== XP_020930861.1 – mitogen-activated protein kinase kinase kinase MLT isoform X2, Sus scrofa ==

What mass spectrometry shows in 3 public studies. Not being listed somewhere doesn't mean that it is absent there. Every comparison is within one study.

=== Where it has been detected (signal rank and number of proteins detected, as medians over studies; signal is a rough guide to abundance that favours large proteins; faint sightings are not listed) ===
- skeletal muscle (upper arm) [no. 790 of 1600 (1 study)]
- skeletal muscle (thigh) [no. 890 of 1700 (1 study)]
- skeletal muscle [no. 1000 of 1800 (2 studies, 740 to 1300)]
- muscle satellite cells [no. 1800 of 2700 (1 study)]

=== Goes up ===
- skeletal muscle of domestic pigs | DMD exon 52 deletion vs wild type, 4 months old | 1.6× (n=4)